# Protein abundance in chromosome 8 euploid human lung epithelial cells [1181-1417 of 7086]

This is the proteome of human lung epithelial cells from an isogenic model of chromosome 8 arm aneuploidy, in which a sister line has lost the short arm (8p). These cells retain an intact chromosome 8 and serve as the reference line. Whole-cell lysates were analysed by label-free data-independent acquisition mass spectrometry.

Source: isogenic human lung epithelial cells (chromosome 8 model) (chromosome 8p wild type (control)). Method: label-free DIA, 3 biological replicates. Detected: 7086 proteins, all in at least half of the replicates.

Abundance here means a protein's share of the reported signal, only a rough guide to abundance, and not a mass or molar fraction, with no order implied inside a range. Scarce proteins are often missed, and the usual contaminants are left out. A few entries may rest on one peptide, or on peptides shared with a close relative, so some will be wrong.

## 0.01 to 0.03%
symbol	protein_name
ABCE1	ATP-binding cassette sub-family E member 1
ABCF2	ATP-binding cassette sub-family F member 2
ACADM	Medium-chain specific acyl-CoA dehydrogenase, mitochondrial
ACTL6A	Actin-like protein 6A
AIFM1	Apoptosis-inducing factor 1, mitochondrial
AK3	GTP:AMP phosphotransferase AK3, mitochondrial
AK4	Adenylate kinase 4, mitochondrial
ALDH1B1	Aldehyde dehydrogenase X, mitochondrial
ALDH9A1	4-trimethylaminobutyraldehyde dehydrogenase
AP1G1	AP-1 complex subunit gamma-1
AP1M1	AP-1 complex subunit mu-1
AP2M1	AP-2 complex subunit mu
AP2S1	AP-2 complex subunit sigma
AP3S1	AP-3 complex subunit sigma-1
ARF5	ADP-ribosylation factor 5
ARHGAP8	Rho GTPase-activating protein 8
ARL1	ADP-ribosylation factor-like protein 1
ARL3	ADP-ribosylation factor-like protein 3
ARPC5	Actin-related protein 2/3 complex subunit 5
ARPP19	cAMP-regulated phosphoprotein 19
ATG3	Ubiquitin-like-conjugating enzyme ATG3
ATP5IF1	ATPase inhibitor, mitochondrial
ATP5PF	ATP synthase peripheral stalk subunit F6, mitochondrial
ATP6V1A	V-type proton ATPase catalytic subunit A
ATXN10	Ataxin-10
BCAM	Basal cell adhesion molecule
BZW2	eIF5-mimic protein 1
CARHSP1	Calcium-regulated heat-stable protein 1
CBX5	Chromobox protein homolog 5
CCDC124	Coiled-coil domain-containing protein 124
CD59	CD59 glycoprotein
CDC5L	Cell division cycle 5-like protein
CHD4	Chromodomain-helicase-DNA-binding protein 4
CHORDC1	Cysteine and histidine-rich domain-containing protein 1
CNN2	Calponin-2
CNOT1	CCR4-NOT transcription complex subunit 1
CNPY2	Protein canopy homolog 2
COPE	Coatomer subunit epsilon
COPS3	COP9 signalosome complex subunit 3
COPS4	COP9 signalosome complex subunit 4
COPZ1	Coatomer subunit zeta-1
CPOX	Oxygen-dependent coproporphyrinogen-III oxidase, mitochondrial
CPSF6	Cleavage and polyadenylation specificity factor subunit 6
CRKL	Crk-like protein
CSDE1	Cold shock domain-containing protein E1
CSNK2B	Casein kinase II subunit beta
CUL4B	Cullin-4B
CUTA	Protein CutA
DAP3	Small ribosomal subunit protein mS29
DCUN1D5	DCN1-like protein 5
DDI2	Protein DDI1 homolog 2
DDX39A	ATP-dependent RNA helicase DDX39A
DDX42	ATP-dependent RNA helicase DDX42
DIS3	Exosome complex exonuclease RRP44
DLAT	Dihydrolipoyllysine-residue acetyltransferase component of pyruvate dehydrogenase complex, mitochondrial
DNAJA3	DnaJ homolog subfamily A member 3, mitochondrial
DNAJC9	DnaJ homolog subfamily C member 9
DNM2	Dynamin-2
DNPEP	Aspartyl aminopeptidase
DPY30	Protein dpy-30 homolog
DPYSL2	Dihydropyrimidinase-related protein 2
DYNC1LI2	Cytoplasmic dynein 1 light intermediate chain 2
EBNA1BP2	Probable rRNA-processing protein EBP2
EHD3	EH domain-containing protein 3
EI24	Etoposide-induced protein 2.4 homolog
EIF2A	Eukaryotic translation initiation factor 2A
EIF2B1	Translation initiation factor eIF2B subunit alpha
EMG1	Ribosomal RNA small subunit methyltransferase NEP1
ERGIC1	Endoplasmic reticulum-Golgi intermediate compartment protein 1
ERLIN2	Erlin-2
FAF2	FAS-associated factor 2
FAH	Fumarylacetoacetase
FAM120A	Constitutive coactivator of PPAR-gamma-like protein 1
FDXR	NADPH:adrenodoxin oxidoreductase, mitochondrial
FERMT1	Fermitin family homolog 1
FIS1	Mitochondrial fission 1 protein
FLII	Protein flightless-1 homolog
FN1	Fibronectin
FXR1	RNA-binding protein FXR1
G3BP2	Ras GTPase-activating protein-binding protein 2
GAR1	H/ACA ribonucleoprotein complex subunit 1
GCN1	Stalled ribosome sensor GCN1
GET3	ATPase GET3
GFPT1	Glutamine--fructose-6-phosphate aminotransferase [isomerizing] 1
GFUS	GDP-L-fucose synthase
GGCT	Gamma-glutamylcyclotransferase
GMFB	Glia maturation factor beta
GNL1	Guanine nucleotide-binding protein-like 1
GPD2	Glycerol-3-phosphate dehydrogenase, mitochondrial
GPS1	COP9 signalosome complex subunit 1
GPX4	Phospholipid hydroperoxide glutathione peroxidase GPX4
GSTM1	Glutathione S-transferase Mu 1
HACD3	Very-long-chain (3R)-3-hydroxyacyl-CoA dehydratase 3
HADHA	Trifunctional enzyme subunit alpha, mitochondrial
HMGA2	High mobility group protein HMGI-C
HMGB2	High mobility group protein B2
HMOX2	Heme oxygenase 2
IK	Protein Red
IPO4	Importin-4
ITPR2	Inositol 1,4,5-trisphosphate-gated calcium channel ITPR2
KTN1	Kinectin
LBR	Delta(14)-sterol reductase LBR
LCP1	Plastin-2
LIN37	Protein lin-37 homolog
LRRFIP1	Leucine-rich repeat flightless-interacting protein 1
LSM2	U6 snRNA-associated Sm-like protein LSm2
LSM8	U6 snRNA-associated Sm-like protein LSm8
LUC7L3	Luc7-like protein 3
MAL2	Protein MAL2
MAP7D1	MAP7 domain-containing protein 1
MBNL1	Muscleblind-like protein 1
MESD	LRP chaperone MESD
MPDU1	Mannose-P-dolichol utilization defect 1 protein
MRPL11	Large ribosomal subunit protein uL11m
MRPL22	Large ribosomal subunit protein uL22m
MRPL45	Large ribosomal subunit protein mL45
MRPS34	Small ribosomal subunit protein mS34
MRPS6	Small ribosomal subunit protein bS6m
MRPS7	Small ribosomal subunit protein uS7m
MTA2	Metastasis-associated protein MTA2
MTHFD1L	Monofunctional C1-tetrahydrofolate synthase, mitochondrial
MYO18A	Unconventional myosin-XVIIIa
MYO1C	Unconventional myosin-Ic
NAA10	N-alpha-acetyltransferase 10
NAPA	Alpha-soluble NSF attachment protein
NAT10	RNA cytidine acetyltransferase
NCBP1	Nuclear cap-binding protein subunit 1
NDUFA13	NADH dehydrogenase [ubiquinone] 1 alpha subcomplex subunit 13
NDUFA8	NADH dehydrogenase [ubiquinone] 1 alpha subcomplex subunit 8
NDUFAF2	NADH dehydrogenase [ubiquinone] 1 alpha subcomplex assembly factor 2
NDUFB10	NADH dehydrogenase [ubiquinone] 1 beta subcomplex subunit 10
NDUFB11	NADH dehydrogenase [ubiquinone] 1 beta subcomplex subunit 11, mitochondrial
NHP2	H/ACA ribonucleoprotein complex subunit 2
NOLC1	Nucleolar and coiled-body phosphoprotein 1
NOMO2	BOS complex subunit NOMO2
NPLOC4	Nuclear protein localization protein 4 homolog
NSF	Vesicle-fusing ATPase
NUTF2	Nuclear transport factor 2
NXN	Nucleoredoxin
OCIAD1	OCIA domain-containing protein 1
OSTF1	Osteoclast-stimulating factor 1
OVCA2	Esterase OVCA2
PACSIN2	Protein kinase C and casein kinase substrate in neurons protein 2
PES1	Pescadillo homolog
PFDN4	Prefoldin subunit 4
PFKM	ATP-dependent 6-phosphofructokinase, muscle type
PGP	Glycerol-3-phosphate phosphatase
PGRMC2	Membrane-associated progesterone receptor component 2
PHKG2	Phosphorylase b kinase gamma catalytic chain, liver/testis isoform
PLCB3	1-phosphatidylinositol 4,5-bisphosphate phosphodiesterase beta-3
PLCG1	1-phosphatidylinositol 4,5-bisphosphate phosphodiesterase gamma-1
PLP2	Proteolipid protein 2
PMF1	Polyamine-modulated factor 1
PMVK	Phosphomevalonate kinase
PPID	Peptidyl-prolyl cis-trans isomerase D
PPL	Periplakin
PPM1G	Protein phosphatase 1G
PPP1R7	Protein phosphatase 1 regulatory subunit 7
PPP2R2A	Serine/threonine-protein phosphatase 2A 55 kDa regulatory subunit B alpha isoform
PPP6C	Serine/threonine-protein phosphatase 6 catalytic subunit
PQBP1	Polyglutamine-binding protein 1
PRKAR2A	cAMP-dependent protein kinase type II-alpha regulatory subunit
PRRC2C	Protein PRRC2C
PRXL2A	Peroxiredoxin-like 2A
PSMA2	Proteasome subunit alpha type-2
RAB21	Ras-related protein Rab-21
RABL6	Rab-like protein 6
RANBP6	Ran-binding protein 6
RASA1	Ras GTPase-activating protein 1
RBBP9	Serine hydrolase RBBP9
RBM3	RNA-binding protein 3
RCN1	Reticulocalbin-1
RER1	Protein RER1
RFC2	Replication factor C subunit 2
RIC8A	Chaperone Ric-8A
RNASEH2C	Ribonuclease H2 subunit C
RNPEP	Aminopeptidase B
ROMO1	Reactive oxygen species modulator 1
RPF2	Ribosome production factor 2 homolog
RPL39/RPL39P5	Large ribosomal subunit protein eL39
RRM1	Ribonucleoside-diphosphate reductase large subunit
RRP12	RRP12-like protein
RRP9	U3 small nucleolar RNA-interacting protein 2
S100A8	Protein S100-A8
S100A9	Protein S100-A9
SAFB	Scaffold attachment factor B1
SARG	Specifically androgen-regulated gene protein
SEC22B	Vesicle-trafficking protein SEC22b
SEC31A	Protein transport protein Sec31A
SEC63	Translocation protein SEC63 homolog
SEPTIN8	Septin-8
SF3B6	Splicing factor 3B subunit 6
SMC3	Structural maintenance of chromosomes protein 3
SMTN	Smoothelin
SMU1	WD40 repeat-containing protein SMU1
SNRPD1	Small nuclear ribonucleoprotein Sm D1
SOD2	Superoxide dismutase [Mn], mitochondrial
SP140L	Nuclear body protein SP140-like protein
SPCS2	Signal peptidase complex subunit 2
SPTBN2	Spectrin beta chain, non-erythrocytic 2
SQSTM1	Sequestosome-1
SRPK1	SRSF protein kinase 1
SRRT	Serrate RNA effector molecule homolog
SRSF10	Serine/arginine-rich splicing factor 10
STRAP	Serine-threonine kinase receptor-associated protein
STT3A	Dolichyl-diphosphooligosaccharide--protein glycosyltransferase subunit STT3A
STT3B	Dolichyl-diphosphooligosaccharide--protein glycosyltransferase subunit STT3B
TACSTD2	Tumor-associated calcium signal transducer 2
TBCB	Tubulin-folding cofactor B
TBL3	Transducin beta-like protein 3
TCERG1	Transcription elongation regulator 1
TECR	Very-long-chain enoyl-CoA reductase
TFAM	Transcription factor A, mitochondrial
TGM2	Protein-glutamine gamma-glutamyltransferase 2
THRAP3	Thyroid hormone receptor-associated protein 3
TIMM44	Mitochondrial import inner membrane translocase subunit TIM44
TIMM9	Mitochondrial import inner membrane translocase subunit Tim9
TM9SF3	Transmembrane 9 superfamily member 3
TMED9	Transmembrane emp24 domain-containing protein 9
TOMM5	Mitochondrial import receptor subunit TOM5 homolog
TOMM70	Mitochondrial import receptor subunit TOM70
TP53	Cellular tumor antigen p53
TPR	Nucleoprotein TPR
TRA2A	Transformer-2 protein homolog alpha
TTC1	Tetratricopeptide repeat protein 1
TUBG1	Tubulin gamma-1 chain
TXNDC12	Thioredoxin domain-containing protein 12
UBE2D2	Ubiquitin-conjugating enzyme E2 D2
UFM1	Ubiquitin-fold modifier 1
UGGT1	UDP-glucose:glycoprotein glucosyltransferase 1
UMPS	Uridine 5'-monophosphate synthase
UQCR10	Cytochrome b-c1 complex subunit 9
USP10	Ubiquitin carboxyl-terminal hydrolase 10
XPNPEP1	Xaa-Pro aminopeptidase 1
XRN2	5'-3' exoribonuclease 2
ZC3HAV1	Zinc finger CCCH-type antiviral protein 1
ZRANB2	Zinc finger Ran-binding domain-containing protein 2